## Uncharacterized protein (TIMMDC1) in Gallus gallus

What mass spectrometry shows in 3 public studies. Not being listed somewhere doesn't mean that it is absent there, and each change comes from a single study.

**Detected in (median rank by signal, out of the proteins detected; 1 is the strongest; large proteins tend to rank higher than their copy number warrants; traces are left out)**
DT40 cells [rank 2500 of 6100 (1 study)]
liver [rank 3100 of 5300 (1 study)]
chondrogenic micromass culture [rank 3600 of 5900 (1 study)]